# Homo sapiens SMAD3 – Mothers against decapentaplegic homolog 3 (entries 1 to 194 of 388)

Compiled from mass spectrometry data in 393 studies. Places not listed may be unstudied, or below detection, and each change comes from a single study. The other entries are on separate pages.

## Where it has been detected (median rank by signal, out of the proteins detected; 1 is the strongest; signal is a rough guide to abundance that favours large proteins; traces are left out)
• H1299 cells; #770 of 7300 (3 studies, 300 to 2000)
• CHP-212 cells; #450 of 1900 (1 study)
• PSN1 cells; #1400 of 8900 (1 study)
• cholangiocytes; #1500 of 7500 (1 study)
• jejunal enteroids; #1500 of 6700 (1 study)
• umbilical vein endothelial cells; #1400 of 5900 (2 studies, 1400 to 1500)
• pancreatic cancer cells; #1600 of 7000 (2 studies, 1200 to 2100)
• iPSC-derived midbrain progenitor cells; #1600 of 6700 (1 study)
• KGN cells; #1300 of 4100 (3 studies, 1100 to 1500)
• HPAF-II cells; #1400 of 4900 (1 study)
• Panc-1 cells; #1600 of 5900 (7 studies, 1200 to 3600)
• H226 cells; #1200 of 3100 (1 study)
• ovary; #1300 of 3600 (2 studies, 1200 to 1400)
• lentoid bodies; #2100 of 8700 (1 study)
• AsPC-1 cells; #1600 of 5300 (2 studies, 1300 to 1900)
• MRC-5 cells; #1700 of 5900 (1 study)
• kidney; #1600 of 5200 (2 studies, 1600 to 1700)
• articular chondrocytes; #2000 of 7200 (1 study)
• LX-2 cells; #2000 of 7300 (2 studies, 1900 to 2100)
• LN-229 cells; #1300 of 2900 (1 study)
• foreskin fibroblasts; #2000 of 7200 (1 study)
• granulosa cells; #1600 of 4600 (2 studies, 1100 to 2100)
• IMR-90 cells; #2100 of 7500 (1 study)
• EBC-1 cells; #2000 of 7100 (1 study)
• iPSC-derived retinal pigment epithelium; #2100 of 7600 (1 study)
• VL-17A cells; #1900 of 6100 (1 study)
• jejunal mucosa; #2000 of 6400 (1 study)
• MRC-5 cells (Homo sapiens with Simian adenovirus Y25 with Severe acute respiratory syndrome coronavirus 2); #1900 of 5900 (1 study)
• HCCLM3 cells; #1900 of 5800 (1 study)
• Capan-2 cells; #1700 of 4900 (1 study)
• bone marrow mesenchymal progenitor cells; #1500 of 3500 (1 study)
• low-grade serous ovarian carcinoma cell lines; #1900 of 5500 (1 study)
• U251 cells; #1900 of 5400 (3 studies, 1800 to 4800)
• A549 cells (Homo sapiens with Human adenovirus C serotype 5); #1900 of 5600 (1 study)
• HT-29 cells; #2200 of 7100 (6 studies, 1000 to 2800)
• A549-ACE2 cells (Homo sapiens with Severe acute respiratory syndrome-related coronavirus); #2000 of 5700 (1 study)
• PANC-1 and stellate cell co-culture; #1200 of 2200 (1 study)
• tumor pericytes; #2000 of 5600 (1 study)
• D283 Med cells; #2600 of 9600 (1 study)
• OE33 cells; #2000 of 5500 (1 study)
• jejunal enterocytes; #2100 of 6200 (1 study)
• synovial fibroblasts; #2100 of 6000 (1 study)
• A549 cells; #2200 of 6700 (22 studies, middle half 1500 to 2700)
• A549 cells (Homo sapiens with Influenza A virus); #2300 of 7100 (4 studies, 2100 to 3500)
• CD4+ T cells; #2400 of 7700 (2 studies)
• HUVEC-CS cells; #2100 of 5900 (1 study)
• T cells; #2000 of 5300 (2 studies, 1800 to 2200)
• GAMG cells; #2300 of 7000 (2 studies, 1100 to 3500)
• BJ-5ta cells; #2200 of 6400 (1 study)
• Panc 10.05 cells; #2100 of 5500 (1 study)
• MDA-MB-231 cells; #2100 of 5700 (19 studies, middle half 1800 to 2600)
• KG-1 cells; #2200 of 6000 (1 study)
• AC16 cells; #2300 of 6500 (2 studies, 1600 to 3000)
• HaCaT cells; #2500 of 7500 (4 studies, 1800 to 3100)
• A375 cells; #2600 of 8000 (5 studies, 1500 to 5600)
• VM-Cub-1 cells; #1400 of 2400 (1 study)
• enteroids; #2300 of 6300 (1 study)
• UMRC-2 cells; #1400 of 2400 (1 study)
• RPE1 cells; #2100 of 5100 (2 studies, 1700 to 2500)
• HFF-1 cells; #2500 of 7200 (2 studies, 2400 to 2600)
• head and neck squamous cell carcinoma tumor; #2800 of 9200 (1 study)
• KG-1a cells; #2300 of 6000 (1 study)
• cardiac organoids; #1700 of 3400 (1 study)
• A549 cells (Homo sapiens with Severe acute respiratory syndrome coronavirus 2); #2300 of 6000 (2 studies, 1400 to 3200)
• PC-3 cells; #2400 of 6600 (6 studies, 1200 to 4200)
• oral squamous cell carcinoma; #2000 of 4600 (1 study)
• C-28/I2 cells; #1900 of 3800 (1 study)
• HMEC-1 cells; #1800 of 3300 (1 study)
• DAOY cells; #2400 of 5900 (2 studies, 1400 to 3300)
• SW1710 cells; #1500 of 2500 (1 study)
• HEL92.1.7 cells; #2300 of 5800 (1 study)
• LS1034 cells; #2700 of 7900 (1 study)
• HLE-B3 cells; #2100 of 4600 (1 study)
• SW1990 cells; #2600 of 7000 (1 study)
• SNU-387 cells; #2500 of 6300 (2 studies, 2400 to 2600)
• MV4-11 cells; #2700 of 7400 (3 studies, 2500 to 4900)
• ME-1 cells; #2400 of 5800 (1 study)
• RS4;11 cells; #2400 of 5800 (1 study)
• brain microvascular endothelial cells; #2200 of 4500 (4 studies, 1700 to 4600)
• BE(2)-C cells; #2800 of 7400 (1 study)
• trophectoderm stem cells; #1800 of 3000 (1 study)
• anterior lens capsule; #2400 of 5500 (1 study)
• CD8+ T cell clones; #1700 of 2800 (1 study)
• bone marrow mesenchymal stromal cells; #2500 of 5800 (1 study)
• soleus muscle; #2500 of 5800 (1 study)
• skeletal muscle fibers; #1600 of 2400 (1 study)
• kidney tubules; #2300 of 5000 (1 study)
• bladder cancer cell lines; #2300 of 4900 (1 study)
• iPSC-derived cardiomyocytes; #3000 of 8500 (2 studies, 2700 to 3400)
• coronary artery endothelial cells; #2300 of 4800 (1 study)
• primary hepatocytes; #2400 of 5400 (2 studies, 2400 to 2500)
• U-87 MG cells; #3000 of 7900 (2 studies, 2000 to 3900)
• OCI-AML5 cells; #2600 of 5900 (1 study)
• cultured cancer cells; #3100 of 8300 (1 study)
• embryoid bodies; #2900 of 7200 (1 study)
• skeletal muscle myotubes; #2000 of 3400 (2 studies, 1900 to 2100)
• ML-2 cells; #2600 of 5800 (1 study)
• HT-1080 cells; #3100 of 8200 (3 studies, 2900 to 4500)
• HBEC3-KT cells; #2300 of 4600 (1 study)
• luminal progenitor cells; #2600 of 5800 (1 study)
• melanoma; #2700 of 6100 (2 studies, 2200 to 3200)
• SW480 and SW620 cells; #2100 of 3700 (1 study)
• MFM223 and MDA-MB-231 cells; #2900 of 6900 (1 study)
• SK-HEP-1 cells; #2100 of 3600 (1 study)
• dermal lymphatic endothelial cells; #2400 of 4600 (1 study)
• OCI-AML3 cells; #2700 of 6000 (1 study)
• TIG-3 cells; #2900 of 6700 (1 study)
• SKM-1 cells; #2700 of 6000 (1 study)
• LM2 cells; #3000 of 7100 (1 study)
• CD4+ CAR-T cells; #2500 of 5100 (1 study)
• SNU-423 cells; #2900 of 6600 (1 study)
• SNU-C5 cells (Homo sapiens with Escherichia coli); #3400 of 9100 (1 study)
• adrenal gland; #2100 of 3600 (1 study)
• cerebellum; #2200 of 3900 (1 study)
• OCI-Ly1 cells; #3200 of 7900 (1 study)
• HPAC cells; #2800 of 6100 (1 study)
• cancer-associated fibroblasts; #3000 of 6700 (2 studies, 2500 to 3400)
• SK-OV-3 cells; #2300 of 3900 (1 study)
• U937 cells; #2500 of 4900 (3 studies, 2100 to 3000)
• A549-ACE2 cells; #2800 of 6000 (2 studies, 2000 to 3700)
• U2OS cells; #2800 of 5800 (8 studies, middle half 2500 to 4100)
• leukemic stem/progenitor cells; #3200 of 7800 (1 study)
• SIG-M5 cells; #2800 of 5800 (1 study)
• SNU-C5 cells; #3300 of 8000 (1 study)
• LS174T cells; #2200 of 3500 (1 study)
• SH-SY5Y cells; #3200 of 7500 (5 studies, 1700 to 4700)
• breast; #3000 of 6600 (2 studies, 2700 to 3300)
• NB4 cells; #2900 of 6000 (1 study)
• breast tumor; #2600 of 4700 (2 studies, 1900 to 3200)
• HFFF2 cells; #3000 of 6700 (1 study)
• DLD-1 cells; #3500 of 8900 (3 studies, 2500 to 4400)
• LOUCY cells; #2300 of 3600 (1 study)
• A549-ACE2 cells (Homo sapiens with Severe acute respiratory syndrome coronavirus 2); #2900 of 6000 (2 studies, 1900 to 3900)
• HUVEC; #3500 of 8900 (2 studies, 2400 to 4600)
• UT-7 cells; #2900 of 5900 (1 study)
• OECM-1 cells; #3100 of 6700 (1 study)
• P12-ICHIKAWA cells; #2200 of 3300 (1 study)
• osteoblasts; #3200 of 7100 (1 study)
• intestinal epithelial cell monolayers; #2800 of 5500 (1 study)
• H460 cells; #3100 of 6500 (1 study)
• EOL-1 cells; #3000 of 5900 (1 study)
• LPS141 cells; #3200 of 6600 (1 study)
• SET-2 cells; #3000 of 5900 (1 study)
• colon; #2200 of 3300 (2 studies, 1500 to 3000)
• mobilized peripheral blood CD34+ cells; #3600 of 8300 (1 study)
• hippocampus; #2500 of 4200 (1 study)
• K562 cells; #3400 of 7400 (12 studies, middle half 2600 to 4100)
• HEK293 cells; #3500 of 7500 (13 studies, middle half 2600 to 4300)
• EA.hy926 cells; #3600 of 7900 (2 studies, 2400 to 4800)
• PL-21 cells; #3100 of 5700 (1 study)
• cerebral organoids; #3400 of 7200 (2 studies, 3000 to 3800)
• HEK293T cells; #3300 of 6400 (15 studies, middle half 2600 to 4700)
• NCI-H23 cells; #3200 of 6100 (2 studies, 1300 to 5100)
• MOLM-13 cells; #3100 of 5800 (1 study)
• UM-UC-3 cells; #2600 of 4100 (2 studies, 1700 to 3600)
• MM6 cells; #3200 of 5900 (1 study)
• HPNE cells; #2900 of 4900 (1 study)
• iPSC-derived astrocytes; #3400 of 6900 (2 studies, 2800 to 4000)
• PLB-985 cells; #3200 of 5900 (1 study)
• A431 cells; #3700 of 7900 (3 studies, 2200 to 4300)
• dermal microvascular endothelial cells; #3500 of 6700 (2 studies, 3200 to 3800)
• SKOV3-IP1 cells; #3400 of 6300 (1 study)
• Mono-Mac-6 cells; #3300 of 6000 (1 study)
• pancreas; #3400 of 6300 (2 studies, 3100 to 3700)
• HaCaT cells (Homo sapiens with Human alphaherpesvirus 1); #3500 of 6600 (1 study)
• gastric cancer cell lines; #3700 of 7500 (1 study)
• midbrain organoids; #3400 of 6300 (1 study)
• SW620 cells; #3500 of 6800 (3 studies, 3100 to 4100)
• HL-60 cells; #3300 of 5700 (1 study)
• mesenchymal stem cells; #3600 of 6900 (2 studies, 3200 to 4000)
• proximal tubular epithelial cells; #3500 of 6400 (1 study)
• MCF7 cells; #3700 of 6900 (9 studies, middle half 3000 to 4300)
• SW480 cells; #4100 of 8500 (3 studies, 3300 to 5200)
• metastatic pancreatic ductal adenocarcinoma tumor; #3700 of 7000 (1 study)
• HEK293 Flp-In cells; #4100 of 8400 (1 study)
• lung; #3700 of 6600 (2 studies, 1700 to 5600)
• MD55A3 cells; #3900 of 7700 (1 study)
• HFFF2 cells (Homo sapiens with Human betaherpesvirus 5); #3700 of 6800 (1 study)
• kidney tubular epithelial cells; #4300 of 9200 (1 study)
• SUM159PT cells; #3700 of 6800 (2 studies, 3400 to 4000)
• OCI-AML2 cells; #3500 of 6100 (1 study)
• DKFZ-BT66 cells; #3400 of 5700 (1 study)
• patient-derived tumoroids; #3700 of 6600 (1 study)
• Kasumi-1 cells; #3500 of 5900 (1 study)
• aortic endothelial cells; #4200 of 8600 (1 study)
• kidney endothelial cells; #4200 of 8500 (1 study)
• brain endothelial cells; #4300 of 8500 (1 study)
• HMC3 cells; #4200 of 8200 (1 study)
• T-REx-293 cells; #3900 of 7100 (2 studies, 3500 to 4300)
• THP-1 cells; #3600 of 6200 (4 studies, 2900 to 4400)
• iPSC-derived cardioids; #3200 of 4600 (1 study)
• 22Rv1 cells; #3400 of 5200 (1 study)
• myotubes; #3300 of 4800 (1 study)
• fibroblasts; #4100 of 7500 (2 studies, 3400 to 4800)